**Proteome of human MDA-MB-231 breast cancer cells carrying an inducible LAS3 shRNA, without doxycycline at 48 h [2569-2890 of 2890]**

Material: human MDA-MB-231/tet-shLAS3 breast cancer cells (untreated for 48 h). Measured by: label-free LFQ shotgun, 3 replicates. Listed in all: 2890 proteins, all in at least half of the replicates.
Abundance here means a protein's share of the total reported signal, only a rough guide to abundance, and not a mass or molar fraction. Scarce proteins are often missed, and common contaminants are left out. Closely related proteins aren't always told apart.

- E3 ubiquitin-protein ligase UBR5 (UBR5)  12 ppm
- Ribosome production factor 2 homolog (RPF2)  12 ppm
- DNA topoisomerase 2-beta (TOP2B)  12 ppm
- Nucleolar protein 6 (NOL6)  11 ppm
- BAG family molecular chaperone regulator 5 (BAG5)  11 ppm
- F-box/LRR-repeat protein 18 (FBXL18)  11 ppm
- Zinc finger protein 638 (ZNF638)  11 ppm
- BRO1 domain-containing protein BROX (BROX)  11 ppm
- Delta-aminolevulinic acid dehydratase (ALAD)  11 ppm
- Serine/threonine-protein kinase PAK 4 (PAK4)  11 ppm
- Suppressor of SWI4 1 homolog (PPAN)  11 ppm
- Chromatin assembly factor 1 subunit B (CHAF1B)  11 ppm
- UPF0669 protein C6orf120 (C6orf120)  11 ppm
- Sorting nexin-5 (SNX5)  11 ppm
- Histone H2B type 1-A (H2BC1)  11 ppm
- Sulfhydryl oxidase 2 (QSOX2)  11 ppm
- Large ribosomal subunit protein bL19m (MRPL19)  11 ppm
- Casein kinase I isoform alpha (CSNK1A1/CSNK1A1L)  11 ppm
- Glutamine amidotransferase-like class 1 domain-containing protein 1 (GATD1)  11 ppm
- Cysteine desulfurase (NFS1)  11 ppm
- Coiled-coil and C2 domain-containing protein 1A (CC2D1A)  11 ppm
- Gamma-taxilin (TXLNG)  11 ppm
- TBC1 domain family member 13 (TBC1D13)  11 ppm
- Junction plakoglobin (JUP)  11 ppm
- Lys-63-specific deubiquitinase BRCC36 (BRCC3)  11 ppm
- A-kinase anchor protein 9 (AKAP9)  11 ppm
- CD99 antigen-like protein 2 (CD99L2)  11 ppm
- Probable ribosome biogenesis protein RLP24 (RSL24D1)  11 ppm
- Kinetochore protein NDC80 homolog (NDC80)  11 ppm
- Large ribosomal subunit protein mL37 (MRPL37)  11 ppm
- Ceramide transfer protein (CERT1)  11 ppm
- Choline-phosphate cytidylyltransferase A (PCYT1A)  11 ppm
- Interferon-induced 35 kDa protein (IFI35)  11 ppm
- DNA repair protein XRCC4 (XRCC4)  11 ppm
- Ubiquilin-4 (UBQLN4)  11 ppm
- Collagen alpha-1(VI) chain (COL6A1)  11 ppm
- Fructose-1,6-bisphosphatase 1 (FBP1)  11 ppm
- Mitochondrial import receptor subunit TOM20 homolog (TOMM20)  10 ppm
- COMM domain-containing protein 8 (COMMD8)  10 ppm
- Elongator complex protein 1 (ELP1)  10 ppm
- Mitochondrial fission 1 protein (FIS1)  10 ppm
- Nucleoporin NDC1 (NDC1)  10 ppm
- Sperm-associated antigen 1 (SPAG1)  10 ppm
- Ketosamine-3-kinase (FN3KRP)  10 ppm
- Regulator of microtubule dynamics protein 3 (RMDN3)  10 ppm
- Exocyst complex component 5 (EXOC5)  10 ppm
- Mannose-6-phosphate isomerase (MPI)  10 ppm
- Partner of Y14 and mago (PYM1)  10 ppm
- Polynucleotide 5'-hydroxyl-kinase NOL9 (NOL9)  10 ppm
- ATP synthase F(0) complex subunit e, mitochondrial (ATP5ME)  10 ppm
- Anthrax toxin receptor 2 (ANTXR2)  10 ppm
- Protein farnesyltransferase/geranylgeranyltransferase type-1 subunit alpha (FNTA)  10 ppm
- Ubiquitin-like modifier-activating enzyme 5 (UBA5)  10 ppm
- Large ribosomal subunit protein mL39 (MRPL39)  10 ppm
- REST corepressor 1 (RCOR1)  9.9 ppm
- ATP-dependent RNA helicase DDX51 (DDX51)  9.9 ppm
- E3 ubiquitin-protein ligase UBR2 (UBR2)  9.9 ppm
- Liprin-beta-1 (PPFIBP1)  9.9 ppm
- Rabankyrin-5 (ANKFY1)  9.9 ppm
- Signal recognition particle receptor subunit beta (SRPRB)  9.8 ppm
- Cyclin-dependent kinase 5 (CDK5)  9.8 ppm
- ATP-dependent zinc metalloprotease YME1L1 (YME1L1)  9.7 ppm
- Alpha-ketoglutarate-dependent dioxygenase FTO (FTO)  9.7 ppm
- Protein CASP (CUX1)  9.7 ppm
- Thioredoxin-related transmembrane protein 2 (TMX2)  9.6 ppm
- Atlastin-2 (ATL2)  9.6 ppm
- Trophoblast glycoprotein (TPBG)  9.6 ppm
- Protein SCAF11 (SCAF11)  9.6 ppm
- Peroxisomal membrane protein PEX14 (PEX14)  9.5 ppm
- Wolframin (WFS1)  9.5 ppm
- General transcription and DNA repair factor IIH helicase subunit XPD (ERCC2)  9.5 ppm
- EPM2A-interacting protein 1 (EPM2AIP1)  9.4 ppm
- Tetratricopeptide repeat protein 38 (TTC38)  9.4 ppm
- KN motif and ankyrin repeat domain-containing protein 2 (KANK2)  9.4 ppm
- Integrin beta-5 (ITGB5)  9.4 ppm
- Protein NipSnap homolog 3A (NIPSNAP3A)  9.4 ppm
- Exocyst complex component 4 (EXOC4)  9.3 ppm
- Kinesin-like protein KIF14 (KIF14)  9.3 ppm
- Disco-interacting protein 2 homolog B (DIP2B)  9.3 ppm
- Zinc finger CCCH domain-containing protein 4 (ZC3H4)  9.3 ppm
- Polymerase delta-interacting protein 2 (POLDIP2)  9.3 ppm
- Dual E2 ubiquitin-conjugating enzyme/E3 ubiquitin-protein ligase BIRC6 (BIRC6)  9.3 ppm
- U6 snRNA-associated Sm-like protein LSm6 (LSM6)  9.2 ppm
- Ribosome biogenesis protein NSA2 homolog (NSA2)  9.2 ppm
- AP-3 complex subunit sigma-1 (AP3S1)  9.2 ppm
- Methyl-CpG-binding domain protein 3 (MBD3)  9.1 ppm
- Adenosine 3'-phospho 5'-phosphosulfate transporter 1 (SLC35B2)  9.1 ppm
- Aminoacylase-1 (ACY1)  9.1 ppm
- Queuine tRNA-ribosyltransferase catalytic subunit 1 (QTRT1)  9.1 ppm
- Pogo transposable element with ZNF domain (POGZ)  9.1 ppm
- Inhibitor of nuclear factor kappa-B kinase-interacting protein (IKBIP)  9.1 ppm
- Regulator of microtubule dynamics protein 1 (RMDN1)  9 ppm
- Translocation protein SEC62 (SEC62)  8.9 ppm
- Exosome complex component RRP43 (EXOSC8)  8.8 ppm
- Inactive tyrosine-protein kinase PRAG1 (PRAG1)  8.8 ppm
- Guanine nucleotide-binding protein-like 1 (GNL1)  8.8 ppm
- U3 small nucleolar RNA-associated protein 25 homolog (UTP25)  8.8 ppm
- RNA-binding protein 27 (RBM27)  8.8 ppm
- DNA-directed RNA polymerase II subunit RPB4 (POLR2D)  8.7 ppm
- Prostaglandin E synthase (PTGES)  8.7 ppm
- Acyl-coenzyme A thioesterase 2, mitochondrial (ACOT2/ACOT1)  8.7 ppm
- SWI/SNF-related matrix-associated actin-dependent regulator of chromatin subfamily A member 1 (SMARCA1)  8.7 ppm
- GTPase KRas (KRAS)  8.7 ppm
- Queuosine 5'-phosphate N-glycosylase/hydrolase (QNG1)  8.6 ppm
- Vacuole membrane protein 1 (VMP1)  8.6 ppm
- Dynactin subunit 5 (DCTN5)  8.5 ppm
- Transmembrane emp24 domain-containing protein 5 (TMED5)  8.5 ppm
- Tetratricopeptide repeat protein 4 (TTC4)  8.5 ppm
- Pseudouridine-5'-phosphatase (PUDP)  8.4 ppm
- Glutathione S-transferase theta-2B (GSTT2B/GSTT2)  8.4 ppm
- UPF0488 protein C8orf33 (C8orf33)  8.4 ppm
- Prostamide/prostaglandin F synthase (PRXL2B)  8.4 ppm
- Actin-binding protein WASF2 (WASF2)  8.4 ppm
- NAD-dependent protein deacetylase sirtuin-2 (SIRT2)  8.3 ppm
- E3 UFM1-protein ligase 1 (UFL1)  8.3 ppm
- tRNA (guanine(37)-N(1))-methyltransferase (TRMT5)  8.3 ppm
- Liprin-alpha-1 (PPFIA1)  8.3 ppm
- Large ribosomal subunit protein uL15m (MRPL15)  8.3 ppm
- Fructose-2,6-bisphosphatase TIGAR (TIGAR)  8.2 ppm
- Cytokine receptor-like factor 3 (CRLF3)  8.2 ppm
- Protein XRP2 (RP2)  8.2 ppm
- Large ribosomal subunit protein mL46 (MRPL46)  8.2 ppm
- V-type proton ATPase subunit H (ATP6V1H)  8.2 ppm
- Pre-mRNA-splicing factor ATP-dependent RNA helicase PRP16 (DHX38)  8.2 ppm
- COMM domain-containing protein 4 (COMMD4)  8.2 ppm
- CLIP-associating protein 1 (CLASP1)  8.1 ppm
- Lanosterol 14-alpha demethylase (CYP51A1)  8.1 ppm
- Threonylcarbamoyl-AMP synthase (YRDC)  8.1 ppm
- Cysteine-rich protein 2 (CRIP2)  8.1 ppm
- ESF1 homolog (ESF1)  8.1 ppm
- Syntaxin-binding protein 3 (STXBP3)  8 ppm
- Nuclear receptor 2C2-associated protein (NR2C2AP)  8 ppm
- Aladin (AAAS)  8 ppm
- Protein enabled homolog (ENAH)  8 ppm
- Dehydrogenase/reductase SDR family member 7 (DHRS7)  7.9 ppm
- RNA-binding protein 28 (RBM28)  7.9 ppm
- RNA-binding motif, single-stranded-interacting protein 1 (RBMS1/RBMS3)  7.9 ppm
- TBC1 domain family member 15 (TBC1D15)  7.9 ppm
- DNA repair protein XRCC1 (XRCC1)  7.8 ppm
- F-box/WD repeat-containing protein 11 (FBXW11)  7.8 ppm
- SOSS complex subunit C (INIP)  7.7 ppm
- Cyclin-dependent kinase 7 (CDK7)  7.7 ppm
- Torsin-1A (TOR1A)  7.6 ppm
- Polypyrimidine tract-binding protein 3 (PTBP3)  7.6 ppm
- Small ribosomal subunit protein mS31 (MRPS31)  7.6 ppm
- Mannose-1-phosphate guanylyltransferase regulatory subunit alpha (GMPPA)  7.5 ppm
- NADP-dependent malic enzyme, mitochondrial (ME3)  7.4 ppm
- Transcriptional repressor CTCF (CTCF)  7.4 ppm
- Integrin-linked kinase-associated serine/threonine phosphatase 2C (ILKAP)  7.4 ppm
- 1-acyl-sn-glycerol-3-phosphate acyltransferase epsilon (AGPAT5)  7.4 ppm
- Protein FAM91A1 (FAM91A1)  7.4 ppm
- Caspase-6 (CASP6)  7.4 ppm
- Oxysterol-binding protein-related protein 10 (OSBPL10)  7.4 ppm
- Protein MON2 homolog (MON2)  7.3 ppm
- Tubulin-specific chaperone C (TBCC)  7.3 ppm
- Protein tyrosine phosphatase type IVA 2 (PTP4A2)  7.3 ppm
- DDRGK domain-containing protein 1 (DDRGK1)  7.3 ppm
- Coronin-7 (CORO7)  7.3 ppm
- STE20/SPS1-related proline-alanine-rich protein kinase (STK39)  7.3 ppm
- Lysosomal acid glucosylceramidase (GBA1)  7.3 ppm
- Serine/threonine-protein phosphatase 6 regulatory ankyrin repeat subunit C (ANKRD52)  7.3 ppm
- Dynactin subunit 6 (DCTN6)  7.3 ppm
- eEF1A lysine and N-terminal methyltransferase (METTL13)  7.3 ppm
- Kinesin-like protein KIF15 (KIF15)  7.3 ppm
- Large ribosomal subunit protein uL14m (MRPL14)  7.2 ppm
- E3 ubiquitin-protein ligase RNF10 (RNF10)  7.2 ppm
- mRNA cap guanine-N(7) methyltransferase (RNMT)  7.2 ppm
- Methanethiol oxidase (SELENBP1)  7.1 ppm
- Cyclin-dependent kinase 4 (CDK4)  7.1 ppm
- Peroxisomal acyl-coenzyme A oxidase 1 (ACOX1)  7.1 ppm
- Regulation of nuclear pre-mRNA domain-containing protein 1A (RPRD1A)  7 ppm
- Glucose-induced degradation protein 8 homolog (GID8)  7 ppm
- Nucleolar protein 3 (NOL3)  7 ppm
- Disintegrin and metalloproteinase domain-containing protein 9 (ADAM9)  7 ppm
- Procollagen-lysine,2-oxoglutarate 5-dioxygenase 2 (PLOD2)  7 ppm
- Rac GTPase-activating protein 1 (RACGAP1)  6.9 ppm
- A-kinase anchor protein 1, mitochondrial (AKAP1)  6.8 ppm
- NADH dehydrogenase [ubiquinone] 1 alpha subcomplex assembly factor 2 (NDUFAF2)  6.8 ppm
- Telomerase-binding protein EST1A (SMG6)  6.7 ppm
- Protein diaphanous homolog 2 (DIAPH2)  6.6 ppm
- Protein transport protein Sec61 subunit beta (SEC61B)  6.6 ppm
- SHC SH2 domain-binding protein 1 (SHCBP1)  6.6 ppm
- Vacuolar protein sorting-associated protein 16 homolog (VPS16)  6.6 ppm
- Large ribosomal subunit protein mL41 (MRPL41)  6.6 ppm
- COMM domain-containing protein 2 (COMMD2)  6.5 ppm
- 60S ribosomal export protein NMD3 (NMD3)  6.5 ppm
- Rapamycin-insensitive companion of mTOR (RICTOR)  6.5 ppm
- High mobility group protein HMGI-C (HMGA2)  6.5 ppm
- Catenin alpha-2 (CTNNA2)  6.5 ppm
- RNA-binding protein 12B (RBM12B)  6.4 ppm
- SNARE-associated protein Snapin (SNAPIN)  6.4 ppm
- Copine-8 (CPNE8)  6.4 ppm
- Porphobilinogen deaminase (HMBS)  6.4 ppm
- Histone acetyltransferase KAT7 (KAT7)  6.4 ppm
- Tumor necrosis factor receptor superfamily member 10A (TNFRSF10A)  6.4 ppm
- Exportin-4 (XPO4)  6.3 ppm
- Mitochondrial glutamate carrier 1 (SLC25A22)  6.3 ppm
- RUN and FYVE domain-containing protein 2 (RUFY2)  6.3 ppm
- Lysosomal acid phosphatase (ACP2)  6.3 ppm
- Probable ATP-dependent RNA helicase DDX56 (DDX56)  6.2 ppm
- Armadillo repeat-containing X-linked protein 3 (ARMCX3)  6.2 ppm
- Dual specificity mitogen-activated protein kinase kinase 3 (MAP2K3)  6.2 ppm
- YLP motif-containing protein 1 (YLPM1)  6.2 ppm
- CCR4-NOT transcription complex subunit 3 (CNOT3)  6.1 ppm
- Inositol polyphosphate 1-phosphatase (INPP1)  6.1 ppm
- Kelch-like ECH-associated protein 1 (KEAP1)  6 ppm
- Nischarin (NISCH)  5.9 ppm
- M-phase phosphoprotein 6 (MPHOSPH6)  5.9 ppm
- Methylthioribulose-1-phosphate dehydratase (APIP)  5.9 ppm
- Multiple inositol polyphosphate phosphatase 1 (MINPP1)  5.9 ppm
- Glutathione S-transferase kappa 1 (GSTK1)  5.9 ppm
- Nicastrin (NCSTN)  5.8 ppm
- Nonsense-mediated mRNA decay factor SMG9 (SMG9)  5.8 ppm
- Ubiquitin-conjugating enzyme E2 E3 (UBE2E3)  5.7 ppm
- Fibronectin type-III domain-containing protein 3A (FNDC3A)  5.7 ppm
- SHC-transforming protein 1 (SHC1)  5.7 ppm
- tRNA (34-2'-O)-methyltransferase regulator WDR6 (WDR6)  5.7 ppm
- Leucine-rich repeat flightless-interacting protein 2 (LRRFIP2)  5.7 ppm
- Pre-mRNA-splicing factor 38B (PRPF38B)  5.7 ppm
- Protein OS-9 (OS9)  5.6 ppm
- Phosphoinositide 3-kinase regulatory subunit 4 (PIK3R4)  5.6 ppm
- E3 ubiquitin-protein ligase Itchy homolog (ITCH)  5.6 ppm
- Histidine--tRNA ligase, mitochondrial (HARS2)  5.6 ppm
- Alpha-globin transcription factor CP2 (TFCP2)  5.5 ppm
- Actin-related protein 10 (ACTR10)  5.4 ppm
- GPN-loop GTPase 1 (GPN1)  5.4 ppm
- Rho-associated protein kinase 1 (ROCK1)  5.4 ppm
- COP9 signalosome complex subunit 7b (COPS7B)  5.4 ppm
- Rho GTPase-activating protein 35 (ARHGAP35)  5.4 ppm
- RNA-binding protein 15 (RBM15)  5.3 ppm
- Transformation/transcription domain-associated protein (TRRAP)  5.3 ppm
- Serine/threonine-protein kinase mTOR (MTOR)  5.3 ppm
- Kinetochore protein Spc24 (SPC24)  5.2 ppm
- Glycylpeptide N-tetradecanoyltransferase 2 (NMT2)  5.2 ppm
- Mediator of RNA polymerase II transcription subunit 15 (MED15)  5.2 ppm
- HAUS augmin-like complex subunit 5 (HAUS5)  5.2 ppm
- Exocyst complex component 3 (EXOC3)  5.1 ppm
- ADP-ribose glycohydrolase OARD1 (OARD1)  5.1 ppm
- Proline-rich AKT1 substrate 1 (AKT1S1)  5.1 ppm
- All-trans-retinol 13,14-reductase (RETSAT)  5 ppm
- Serine/threonine-protein phosphatase 2A 56 kDa regulatory subunit epsilon isoform (PPP2R5E)  4.9 ppm
- Diphosphomevalonate decarboxylase (MVD)  4.9 ppm
- Lysosome membrane protein 2 (SCARB2)  4.9 ppm
- Zinc transporter SLC39A7 (SLC39A7)  4.9 ppm
- Bridging integrator 3 (BIN3)  4.8 ppm
- Leucine-rich repeat-containing protein 20 (LRRC20)  4.8 ppm
- Ceramide-1-phosphate transfer protein (CPTP)  4.7 ppm
- Trafficking protein particle complex subunit 2B (TRAPPC2B/TRAPPC2)  4.7 ppm
- Negative elongation factor C/D (NELFCD)  4.6 ppm
- Alpha-catulin (CTNNAL1)  4.6 ppm
- Pre-mRNA-splicing factor CWC22 homolog (CWC22)  4.5 ppm
- EKC/KEOPS complex subunit TPRKB (TPRKB)  4.5 ppm
- Torsin-4A (TOR4A)  4.5 ppm
- 5'-AMP-activated protein kinase subunit gamma-1 (PRKAG1)  4.5 ppm
- TELO2-interacting protein 1 homolog (TTI1)  4.5 ppm
- HIG1 domain family member 2A, mitochondrial (HIGD2A)  4.5 ppm
- Pre-mRNA cleavage complex 2 protein Pcf11 (PCF11)  4.4 ppm
- Volume-regulated anion channel subunit LRRC8A (LRRC8A)  4.2 ppm
- Threonylcarbamoyladenosine tRNA methylthiotransferase (CDKAL1)  4.2 ppm
- Tether containing UBX domain for GLUT4 (ASPSCR1)  4.2 ppm
- Isochorismatase domain-containing protein 2 (ISOC2)  4.1 ppm
- DNA ligase 3 (LIG3)  4.1 ppm
- Something about silencing protein 10 (UTP3)  4.1 ppm
- DNA-directed RNA polymerase I subunit RPA2 (POLR1B)  4.1 ppm
- Protein zwilch homolog (ZWILCH)  4 ppm
- Ribosomal oxygenase 1 (RIOX1)  4 ppm
- Endoribonuclease Dicer (DICER1)  4 ppm
- S1 RNA-binding domain-containing protein 1 (SRBD1)  3.9 ppm
- Mothers against decapentaplegic homolog 5 (SMAD5)  3.9 ppm
- UPF0489 protein C5orf22 (C5orf22)  3.9 ppm
- Origin recognition complex subunit 2 (ORC2)  3.9 ppm
- Mitotic checkpoint serine/threonine-protein kinase BUB1 beta (BUB1B)  3.8 ppm
- Putative hydroxypyruvate isomerase (HYI)  3.8 ppm
- CDK5 regulatory subunit-associated protein 3 (CDK5RAP3)  3.8 ppm
- Set1/Ash2 histone methyltransferase complex subunit ASH2 (ASH2L)  3.8 ppm
- Integrator complex assembly factor BRAT1 (BRAT1)  3.7 ppm
- Centrosomal protein 43 (CEP43)  3.7 ppm
- Histone-lysine N-methyltransferase SMYD3 (SMYD3)  3.6 ppm
- Ethylmalonyl-CoA decarboxylase (ECHDC1)  3.6 ppm
- Acetyl-coenzyme A synthetase, cytoplasmic (ACSS2)  3.5 ppm
- Apolipoprotein L2 (APOL2)  3.5 ppm
- Interferon regulatory factor 3 (IRF3)  3.4 ppm
- Target of Myb1 membrane trafficking protein (TOM1)  3.4 ppm
- RNA-binding protein 26 (RBM26)  3.3 ppm
- Tyrosyl-DNA phosphodiesterase 1 (TDP1)  3.3 ppm
- Ubiquitin carboxyl-terminal hydrolase 19 (USP19)  3.3 ppm
- COMM domain-containing protein 1 (COMMD1)  3.3 ppm
- Short/branched chain specific acyl-CoA dehydrogenase, mitochondrial (ACADSB)  3.2 ppm
- Charged multivesicular body protein 7 (CHMP7)  3.2 ppm
- FERM domain-containing protein 6 (FRMD6)  3.2 ppm
- Protein deacetylase HDAC6 (HDAC6)  3.2 ppm
- Riboflavin kinase (RFK)  3.1 ppm
- VPS35 endosomal protein-sorting factor-like (VPS35L)  2.9 ppm
- Protein SAAL1 (SAAL1)  2.9 ppm
- Origin recognition complex subunit 3 (ORC3)  2.9 ppm
- ADP-ribosylation factor-like protein 2-binding protein (ARL2BP)  2.9 ppm
- Poly(ADP-ribose) glycohydrolase (PARG)  2.9 ppm
- DNA replication complex GINS protein PSF2 (GINS2)  2.8 ppm
- Vacuolar protein sorting-associated protein 51 homolog (VPS51)  2.8 ppm
- 3'-5' RNA helicase YTHDC2 (YTHDC2)  2.8 ppm
- HEAT repeat-containing protein 3 (HEATR3)  2.7 ppm
- Zinc finger MYM-type protein 3 (ZMYM3)  2.6 ppm
- Sperm-associated antigen 7 (SPAG7)  2.5 ppm
- Integrator complex subunit 2 (INTS2)  2.5 ppm
- Patatin-like phospholipase domain-containing protein 6 (PNPLA6)  2.5 ppm
- Ubiquitin thioesterase otulin (OTULIN)  2.4 ppm
- Copper homeostasis protein cutC homolog (CUTC)  2.3 ppm
- Dolichyldiphosphatase 1 (DOLPP1)  2.3 ppm
- Nucleolar MIF4G domain-containing protein 1 (NOM1)  2.3 ppm
- Gasdermin-D (GSDMD)  2.3 ppm
- NADH-ubiquinone oxidoreductase chain 4 (MT-ND4)  2.2 ppm
- E3 ubiquitin-protein ligase MARCHF5 (MARCHF5)  2.2 ppm
- TOM1-like protein 2 (TOM1L2)  2.2 ppm
- Protein KTI12 homolog (KTI12)  1.8 ppm
- SH3 and PX domain-containing protein 2A (SH3PXD2A)  1.8 ppm
- Protein S100-A2 (S100A2)  1.7 ppm
- Prostaglandin reductase 2 (PTGR2)  1.4 ppm
- Probable ATP-dependent RNA helicase DDX60 (DDX60)  1.3 ppm
- Armadillo repeat-containing protein 8 (ARMC8)  1.2 ppm
- Vacuolar protein sorting-associated protein 37C (VPS37C)  1.2 ppm
- Tyrosine-protein kinase Yes (YES1)  1.1 ppm
- Trimeric intracellular cation channel type B (TMEM38B)  0.51 ppm